## Helicobacter pylori Flavin prenyltransferase UbiX (ubiX)

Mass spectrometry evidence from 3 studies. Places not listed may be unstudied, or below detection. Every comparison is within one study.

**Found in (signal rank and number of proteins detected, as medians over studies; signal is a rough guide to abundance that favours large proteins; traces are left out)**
cultured cells | #630 of 1100 (3 studies, 380 to 980)

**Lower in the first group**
trypsin shaving vs no trypsin, 20 min, unfixed cells — shaving supernatant of live Helicobacter pylori strain J99 cells — 1.9x (n=4)
trypsin shaving vs no trypsin, 30 min, unfixed cells — shaving supernatant of live Helicobacter pylori strain J99 cells — 1.9x (n=4)